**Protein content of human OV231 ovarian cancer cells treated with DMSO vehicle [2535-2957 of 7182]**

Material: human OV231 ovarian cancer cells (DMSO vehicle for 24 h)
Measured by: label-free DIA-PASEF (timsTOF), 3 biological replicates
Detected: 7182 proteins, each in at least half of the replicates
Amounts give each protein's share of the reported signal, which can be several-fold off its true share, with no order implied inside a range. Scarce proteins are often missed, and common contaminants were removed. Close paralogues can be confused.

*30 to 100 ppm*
symbol,protein_name
AACS,Acetoacetyl-CoA synthetase
AASS,"Alpha-aminoadipic semialdehyde synthase, mitochondrial"
ABI1,Abl interactor 1
ACO1,Cytoplasmic aconitate hydratase
ACTR3,Actin-related protein 3
ADAM15,Disintegrin and metalloproteinase domain-containing protein 15
ADAM17,Disintegrin and metalloproteinase domain-containing protein 17
ADGRE5,Adhesion G protein-coupled receptor E5
ADSS2,Adenylosuccinate synthetase isozyme 2
AFG2A,ATPase family gene 2 protein homolog A
AKAP1,"A-kinase anchor protein 1, mitochondrial"
AKAP12,A-kinase anchor protein 12
AKR1A1,Aldo-keto reductase family 1 member A1
ALDH5A1,"Succinate-semialdehyde dehydrogenase, mitochondrial"
ALG9,"Alpha-1,2-mannosyltransferase ALG9"
ANAPC5,Anaphase-promoting complex subunit 5
ANAPC7,Anaphase-promoting complex subunit 7
ANXA8/ANXA8L1,Annexin A8
AP1G1,AP-1 complex subunit gamma-1
AP2A2,AP-2 complex subunit alpha-2
APOE,Apolipoprotein E
APRT,Adenine phosphoribosyltransferase
ARCN1,Coatomer subunit delta
ARF6,ADP-ribosylation factor 6
ARHGEF11,Rho guanine nucleotide exchange factor 11
ARID2,AT-rich interactive domain-containing protein 2
ARID4B,AT-rich interactive domain-containing protein 4B
ARPP19,cAMP-regulated phosphoprotein 19
ASF1A,Histone chaperone ASF1A
ATG9A,Autophagy-related protein 9A
ATP6V1C1,V-type proton ATPase subunit C 1
ATP6V1G1,V-type proton ATPase subunit G 1
ATP6V1H,V-type proton ATPase subunit H
ATXN10,Ataxin-10
B3GAT3,Galactosylgalactosylxylosylprotein 3-beta-glucuronosyltransferase 3
B4GALT1,"Beta-1,4-galactosyltransferase 1"
B4GALT4,"Beta-1,4-galactosyltransferase 4"
BAIAP2L1,BAR/IMD domain-containing adapter protein 2-like 1
BCAR3,Breast cancer anti-estrogen resistance protein 3
BEND3,BEN domain-containing protein 3
BICD2,Protein bicaudal D homolog 2
BLVRA,Biliverdin reductase A
BNIP3,BCL2/adenovirus E1B 19 kDa protein-interacting protein 3
BNIP3L,BCL2/adenovirus E1B 19 kDa protein-interacting protein 3-like
BPNT1,"3'(2'),5'-bisphosphate nucleotidase 1"
BRPF1,Peregrin
BZW2,eIF5-mimic protein 1
C1D,Nuclear nucleic acid-binding protein C1D
C1orf174,UPF0688 protein C1orf174
C3orf38,Uncharacterized protein C3orf38
C8orf82,UPF0598 protein C8orf82
C9orf78,Splicing factor C9orf78
CA12,Carbonic anhydrase 12
CADM4,Cell adhesion molecule 4
CANT1,Soluble calcium-activated nucleotidase 1
CAP2,Adenylyl cyclase-associated protein 2
CAPN5,Calpain-5
CARHSP1,Calcium-regulated heat-stable protein 1
CARM1,Histone-arginine methyltransferase CARM1
CASC3,Protein CASC3
CBLL1,E3 ubiquitin-protein ligase Hakai
CBX8,Chromobox protein homolog 8
CCDC127,Coiled-coil domain-containing protein 127
CCDC59,Thyroid transcription factor 1-associated protein 26
CCDC88A,Girdin
CCDC9,Coiled-coil domain-containing protein 9
CCNT1,Cyclin-T1
CDK5RAP1,Mitochondrial tRNA methylthiotransferase CDK5RAP1
CDV3,Protein CDV3 homolog
CEBPZOS,Protein CEBPZOS
CENPB,Major centromere autoantigen B
CETN2,Centrin-2
CHMP2A,Charged multivesicular body protein 2a
CHST14,Carbohydrate sulfotransferase 14
CHTOP,Chromatin target of PRMT1 protein
CLK2,Dual specificity protein kinase CLK2
CNN3,Calponin-3
CNNM4,Metal transporter CNNM4
CNPY3,Protein canopy homolog 3
COA4,"Cytochrome c oxidase assembly factor 4 homolog, mitochondrial"
COMMD1,COMM domain-containing protein 1
COPG1,Coatomer subunit gamma-1
COPS4,COP9 signalosome complex subunit 4
COPZ1,Coatomer subunit zeta-1
COQ3,"Ubiquinone biosynthesis O-methyltransferase, mitochondrial"
CPNE2,Copine-2
CPSF4,Cleavage and polyadenylation specificity factor subunit 4
CPT2,"Carnitine O-palmitoyltransferase 2, mitochondrial"
CRACD,Capping protein-inhibiting regulator of actin dynamics
CRAT,Carnitine O-acetyltransferase
CREB1,Cyclic AMP-responsive element-binding protein 1
CRIP1,Cysteine-rich protein 1
CROT,Peroxisomal carnitine O-octanoyltransferase
CT83,Kita-kyushu lung cancer antigen 1
CTBP1,C-terminal-binding protein 1
CTNNA2,Catenin alpha-2
CUL1,Cullin-1
CUL3,Cullin-3
CUTA,Protein CutA
DCAF7,DDB1- and CUL4-associated factor 7
DCTN2,Dynactin subunit 2
DDR2,Discoidin domain-containing receptor 2
DGKA,Diacylglycerol kinase alpha
DHRS4,Dehydrogenase/reductase SDR family member 4
DHX8,ATP-dependent RNA helicase DHX8
DNAJC15,DnaJ homolog subfamily C member 15
DNAJC2,DnaJ homolog subfamily C member 2
DNAJC9,DnaJ homolog subfamily C member 9
DNASE2,Deoxyribonuclease-2-alpha
DOCK10,Dedicator of cytokinesis protein 10
DPAGT1,UDP-N-acetylglucosamine--dolichyl-phosphate N-acetylglucosaminephosphotransferase
DPP3,Dipeptidyl peptidase 3
DSG2,Desmoglein-2
EARS2,"Nondiscriminating glutamyl-tRNA synthetase EARS2, mitochondrial"
ECE1,Endothelin-converting enzyme 1
EIF2A,Eukaryotic translation initiation factor 2A
EIF2B4,Translation initiation factor eIF2B subunit delta
ELP4,Elongator complex protein 4
EML1,Echinoderm microtubule-associated protein-like 1
EML3,Echinoderm microtubule-associated protein-like 3
ENAH,Protein enabled homolog
EPB41L2,Band 4.1-like protein 2
EPHB3,Ephrin type-B receptor 3
ERG28,Ergosterol biosynthetic protein 28 homolog
ERGIC2,Endoplasmic reticulum-Golgi intermediate compartment protein 2
ERLEC1,Endoplasmic reticulum lectin 1
ETFDH,"Electron transfer flavoprotein-ubiquinone oxidoreductase, mitochondrial"
EXOSC1,Exosome complex component CSL4
EXTL2,Exostosin-like 2
EYA3,Protein phosphatase EYA3
FADS1,Acyl-CoA (8-3)-desaturase
FAHD2A,"Oxaloacetate tautomerase FAHD2A, mitochondrial"
FAM241B,Protein FAM241B
FAM32A,Protein FAM32A
FAM98A,Protein FAM98A
FKBP5,Peptidyl-prolyl cis-trans isomerase FKBP5
FLYWCH1,FLYWCH-type zinc finger-containing protein 1
FNDC3B,Fibronectin type III domain-containing protein 3B
FOXK1,Forkhead box protein K1
FTL,Ferritin light chain
FUNDC2,FUN14 domain-containing protein 2
FXR2,RNA-binding protein FXR2
GABARAPL2,Gamma-aminobutyric acid receptor-associated protein-like 2
GALK1,Galactokinase
GALNT1,Polypeptide N-acetylgalactosaminyltransferase 1
GAPVD1,GTPase-activating protein and VPS9 domain-containing protein 1
GATAD2A,Transcriptional repressor p66-alpha
GATD1,Glutamine amidotransferase-like class 1 domain-containing protein 1
GFER,FAD-linked sulfhydryl oxidase ALR
GFM2,"Ribosome-releasing factor 2, mitochondrial"
GFPT1,Glutamine--fructose-6-phosphate aminotransferase [isomerizing] 1
GLOD4,Glyoxalase domain-containing protein 4
GLUD2,"Glutamate dehydrogenase 2, mitochondrial"
GLYR1,Cytokine-like nuclear factor N-PAC
GOLGA5,Golgin subfamily A member 5
GRB2,Growth factor receptor-bound protein 2
GRWD1,Glutamate-rich WD repeat-containing protein 1
GTF2H2,General transcription factor IIH subunit 2
HDGFL3,Hepatoma-derived growth factor-related protein 3
HIF1AN,Hypoxia-inducible factor 1-alpha inhibitor
HINT1,Adenosine 5'-monophosphoramidase HINT1
HSPA14,Heat shock 70 kDa protein 14
HTRA2,"Serine protease HTRA2, mitochondrial"
INCENP,Inner centromere protein
INTS9,Integrator complex subunit 9
IREB2,Iron-responsive element-binding protein 2
ISCA1,"Iron-sulfur cluster assembly 1 homolog, mitochondrial"
ISCU,Iron-sulfur cluster assembly enzyme ISCU
ITFG1,T-cell immunomodulatory protein
ITGB5,Integrin beta-5
JPT1,Jupiter microtubule associated homolog 1
KIDINS220,Kinase D-interacting substrate of 220 kDa
KIF20A,Kinesin-like protein KIF20A
KIF2A,Kinesin-like protein KIF2A
KIF5B,Kinesin-1 heavy chain
KNL1,Outer kinetochore KNL1 complex subunit KNL1
KPNA1,Importin subunit alpha-5
KRAS,GTPase KRas
KRI1,Protein KRI1 homolog
KRT7,"Keratin, type II cytoskeletal 7"
L1CAM,Neural cell adhesion molecule L1
LANCL1,Glutathione S-transferase LANCL1
LASP1,LIM and SH3 domain protein 1
LGALS8,Galectin-8
LIG3,DNA ligase 3
LIX1L,LIX1-like protein
LMBR1,Limb region 1 protein homolog
LSM1,U6 snRNA-associated Sm-like protein LSm1
LTA4H,Leukotriene A-4 hydrolase
LYPLA1,Acyl-protein thioesterase 1
LYRM4,LYR motif-containing protein 4
MACF1,"Microtubule-actin cross-linking factor 1, isoforms 1/2/3/4/5"
MAN1A1,"Mannosyl-oligosaccharide 1,2-alpha-mannosidase IA"
MAN1A2,"Mannosyl-oligosaccharide 1,2-alpha-mannosidase IB"
MAP1B,Microtubule-associated protein 1B
MAP2K2,Dual specificity mitogen-activated protein kinase kinase 2
MAP3K4,Mitogen-activated protein kinase kinase kinase 4
MAPK1,Mitogen-activated protein kinase 1
MAT2B,Methionine adenosyltransferase 2 subunit beta
MCCC1,"Methylcrotonoyl-CoA carboxylase subunit alpha, mitochondrial"
MCUB,"Calcium uniporter regulatory subunit MCUb, mitochondrial"
MDC1,Mediator of DNA damage checkpoint protein 1
MED23,Mediator of RNA polymerase II transcription subunit 23
METTL17,"Ribosome assembly protein METTL17, mitochondrial"
MICA,MHC class I polypeptide-related sequence A
MITD1,MIT domain-containing protein 1
MKKS,Alternative protein MKKS
MMTAG2,Multiple myeloma tumor-associated protein 2
MOB1A,MOB kinase activator 1A
MORF4L1,Mortality factor 4-like protein 1
MOSPD2,Motile sperm domain-containing protein 2
MPST,3-mercaptopyruvate sulfurtransferase
MRC2,C-type mannose receptor 2
MRE11,Double-strand break repair protein MRE11
MRPL1,Large ribosomal subunit protein uL1m
MRPL34,Large ribosomal subunit protein bL34m
MRPS26,Small ribosomal subunit protein mS26
MT-CO1,Cytochrome c oxidase subunit 1
MTARC2,Mitochondrial amidoxime reducing component 2
MTERF4,"Transcription termination factor 4, mitochondrial"
MTFP1,Mitochondrial fission process protein 1
MUL1,Mitochondrial ubiquitin ligase activator of NFKB 1
MYCBP,c-Myc-binding protein
MYO1B,Unconventional myosin-Ib
MYO5C,Unconventional myosin-Vc
NANS,N-acetylneuraminate-9-phosphate synthase
NCAPG,Condensin complex subunit 3
NDC1,Nucleoporin NDC1
NDUFAF1,"Complex I intermediate-associated protein 30, mitochondrial"
NDUFB8,"NADH dehydrogenase [ubiquinone] 1 beta subcomplex subunit 8, mitochondrial"
NGRN,Neugrin
NHERF1,Na(+)/H(+) exchange regulatory cofactor NHE-RF1
NIPBL,Nipped-B-like protein
NIT1,Deaminated glutathione amidase
NKRF,NF-kappa-B-repressing factor
NOL12,Nucleolar protein 12
NOL8,Nucleolar protein 8
NR2C1,Nuclear receptor subfamily 2 group C member 1
NRK,Nik-related protein kinase
NSD3,Histone-lysine N-methyltransferase NSD3
NSUN4,5-cytosine rRNA methyltransferase NSUN4
NTHL1,Endonuclease III-like protein 1
NTPCR,Cancer-related nucleoside-triphosphatase
NUDCD1,NudC domain-containing protein 1
NXT1,NTF2-related export protein 1
OCC1,Overexpressed in colon carcinoma 1 protein
OGFR,Opioid growth factor receptor
ORMDL2,ORM1-like protein 2
P3H4,Endoplasmic reticulum protein SC65
PACC1,Proton-activated chloride channel
PAF1,RNA polymerase II-associated factor 1 homolog
PAK2,Serine/threonine-protein kinase PAK 2
PALS1,Protein PALS1
PALS2,Protein PALS2
PARD6B,Partitioning defective 6 homolog beta
PARP2,Poly [ADP-ribose] polymerase 2
PCM1,Pericentriolar material 1 protein
PCYOX1L,Prenylcysteine oxidase 1-like
PDXDC1,Pyridoxal-dependent decarboxylase domain-containing protein 1
PEBP1,Phosphatidylethanolamine-binding protein 1
PFAS,Phosphoribosylformylglycinamidine synthase
PHF6,PHD finger protein 6
PHIP,PH-interacting protein
PIGO,"GPI ethanolamine phosphate transferase 3, catalytic subunit"
PIP4K2C,Phosphatidylinositol 5-phosphate 4-kinase type-2 gamma
PIR,Pirin
PISD,"Phosphatidylserine decarboxylase proenzyme, mitochondrial"
PITPNB,Phosphatidylinositol transfer protein beta isoform
PKMYT1,Membrane-associated tyrosine- and threonine-specific cdc2-inhibitory kinase
PLAA,Phospholipase A-2-activating protein
PLPBP,Pyridoxal phosphate homeostasis protein
PLPP6,Polyisoprenoid diphosphate/phosphate phosphohydrolase PLPP6
PLXNA2,Plexin-A2
PLXNB2,Plexin-B2
PNKD,Probable thioesterase PNKD
PODXL,Podocalyxin
POFUT2,GDP-fucose protein O-fucosyltransferase 2
POGLUT1,Protein O-glucosyltransferase 1
POLR1A,DNA-directed RNA polymerase I subunit RPA1
POLR1D,DNA-directed RNA polymerases I and III subunit RPAC2
POLR2H,"DNA-directed RNA polymerases I, II, and III subunit RPABC3"
PPM1G,Protein phosphatase 1G
PPME1,Protein phosphatase methylesterase 1
PPP2R1B,Serine/threonine-protein phosphatase 2A 65 kDa regulatory subunit A beta isoform
PPP2R5C,Serine/threonine-protein phosphatase 2A 56 kDa regulatory subunit gamma isoform
PRC1,Protein regulator of cytokinesis 1
PRKAG1,5'-AMP-activated protein kinase subunit gamma-1
PRPS2,Ribose-phosphate pyrophosphokinase 2
PRRC1,Protein PRRC1
PSMB3,Proteasome subunit beta type-3
PSMC6,26S proteasome regulatory subunit 10B
PSMD9,26S proteasome non-ATPase regulatory subunit 9
PSMG1,Proteasome assembly chaperone 1
PSPH,Phosphoserine phosphatase
PTBP2,Polypyrimidine tract-binding protein 2
PTGR1,Prostaglandin reductase 1
PTPA,Serine/threonine-protein phosphatase 2A activator
PWWP2A,PWWP domain-containing protein 2A
RAB17,Ras-related protein Rab-17
RAD50,DNA repair protein RAD50
RAVER1,Ribonucleoprotein PTB-binding 1
RBM12,RNA-binding protein 12
RBMX2,"RNA-binding motif protein, X-linked 2"
RCOR1,REST corepressor 1
REXO4,RNA exonuclease 4
RHEB,GTP-binding protein Rheb
RHOC,Rho-related GTP-binding protein RhoC
RHOT1,Mitochondrial Rho GTPase 1
RMDN2,Regulator of microtubule dynamics protein 2
RNASET2,Ribonuclease T2
RNF5,E3 ubiquitin-protein ligase RNF5
RNH1,Ribonuclease inhibitor
RNPEP,Aminopeptidase B
ROBO1,Roundabout homolog 1
ROCK2,Rho-associated protein kinase 2
RP2,Protein XRP2
RPA1,Replication protein A 70 kDa DNA-binding subunit
RRAGA,Ras-related GTP-binding protein A
RRAS2,Ras-related protein R-Ras2
RUSF1,RUS family member 1
SARAF,Store-operated calcium entry-associated regulatory factor
SARS1,"Serine--tRNA ligase, cytoplasmic"
SBDS,Ribosome maturation protein SBDS
SCAF1,"Splicing factor, arginine/serine-rich 19"
SCAMP1,Secretory carrier-associated membrane protein 1
SCML2,Sex comb on midleg-like protein 2
SCPEP1,Retinoid-inducible serine carboxypeptidase
SEC24C,Protein transport protein Sec24C
SEC61B,Protein transport protein Sec61 subunit beta
SENP1,Sentrin-specific protease 1
SEPTIN10,Septin-10
SEPTIN8,Septin-8
SH3BGRL3,SH3 domain-binding glutamic acid-rich-like protein 3
SHTN1,Shootin-1
SIDT2,SID1 transmembrane family member 2
SKIC8,Superkiller complex protein 8
SLC12A7,Solute carrier family 12 member 7
SLC25A35,Solute carrier family 25 member 35
SLC2A3,"Solute carrier family 2, facilitated glucose transporter member 3"
SLC30A6,Zinc transporter 6
SLC30A9,"Proton-coupled zinc antiporter SLC30A9, mitochondrial"
SLC35A3,UDP-N-acetylglucosamine transporter
SLC35E1,Solute carrier family 35 member E1
SLC4A10,Sodium-driven chloride bicarbonate exchanger
SLC4A2,Anion exchange protein 2
SMARCAD1,SWI/SNF-related matrix-associated actin-dependent regulator of chromatin subfamily A containing DEAD/H box 1
SMARCD1,SWI/SNF-related matrix-associated actin-dependent regulator of chromatin subfamily D member 1
SMC4,Structural maintenance of chromosomes protein 4
SPART,Spartin
SPEN,Msx2-interacting protein
SPG21,Maspardin
SPRY4,Protein sprouty homolog 4
SSU72,RNA polymerase II subunit A C-terminal domain phosphatase SSU72
ST7,Suppressor of tumorigenicity 7 protein
STRN,Striatin
STRN3,Striatin-3
SUGP1,SURP and G-patch domain-containing protein 1
SUMO2,Small ubiquitin-related modifier 2
SYAP1,Synapse-associated protein 1
SYMPK,Symplekin
SYNE2,Nesprin-2
SYVN1,E3 ubiquitin-protein ligase synoviolin
TAF6,Transcription initiation factor TFIID subunit 6
TAX1BP1,Tax1-binding protein 1
TBC1D4,TBC1 domain family member 4
TCEAL1,Transcription elongation factor A protein-like 1
THG1L,Probable tRNA(His) guanylyltransferase
THOC7,THO complex subunit 7
THOP1,Thimet oligopeptidase
THY1,Thy-1 membrane glycoprotein
TIMM10B,Mitochondrial import inner membrane translocase subunit Tim10 B
TLN1,Talin-1
TMEM201,Transmembrane protein 201
TMEM209,Transmembrane protein 209
TMEM223,Transmembrane protein 223
TMEM41B,Transmembrane protein 41B
TMLHE,"Trimethyllysine dioxygenase, mitochondrial"
TOM1,Target of Myb1 membrane trafficking protein
TOMM7,Mitochondrial import receptor subunit TOM7 homolog
TONSL,Tonsoku-like protein
TP53BP1,TP53-binding protein 1
TPD52,Tumor protein D52
TRAM2,Translocating chain-associated membrane protein 2
TRIM55,Tripartite motif-containing protein 55
TRIQK,Triple QxxK/R motif-containing protein
TTC13,Tetratricopeptide repeat protein 13
TTC17,Tetratricopeptide repeat protein 17
TTLL12,Tubulin--tyrosine ligase-like protein 12
TUBB2A,Tubulin beta-2A chain
TXLNA,Alpha-taxilin
TXNDC15,Thioredoxin domain-containing protein 15
TXNL1,Thioredoxin-like protein 1
UBAP2,Ubiquitin-associated protein 2
UBE2J2,Ubiquitin-conjugating enzyme E2 J2
UBL5,Ubiquitin-like protein 5
UBQLN4,Ubiquilin-4
UBR4,E3 ubiquitin-protein ligase UBR4
UBXN1,UBX domain-containing protein 1
UHRF2,E3 ubiquitin-protein ligase UHRF2
URB2,Unhealthy ribosome biogenesis protein 2 homolog
UXS1,UDP-glucuronic acid decarboxylase 1
VARS2,"Valine--tRNA ligase, mitochondrial"
VEZT,Vezatin
VMA22,Vacuolar ATPase assembly protein VMA22
WDR73,Integrator complex assembly factor WDR73
WIZ,Protein Wiz
WLS,Protein wntless homolog
WRAP53,Telomerase Cajal body protein 1
WRNIP1,ATPase WRNIP1
WTAP,Pre-mRNA-splicing regulator WTAP
YEATS4,YEATS domain-containing protein 4
YES1,Tyrosine-protein kinase Yes
YTHDF3,YTH domain-containing family protein 3
ZBTB40,Zinc finger and BTB domain-containing protein 40
ZC3H7B,Zinc finger CCCH domain-containing protein 7B
ZFP64,Zinc finger protein 64
ZMYM3,Zinc finger MYM-type protein 3
ZNF384,Zinc finger protein 384
ZNF532,Zinc finger protein 532
ZNF609,Zinc finger protein 609
ZNF687,Zinc finger protein 687
ZNF771,Zinc finger protein 771
ZRSR2,U2 small nuclear ribonucleoprotein auxiliary factor 35 kDa subunit-related protein 2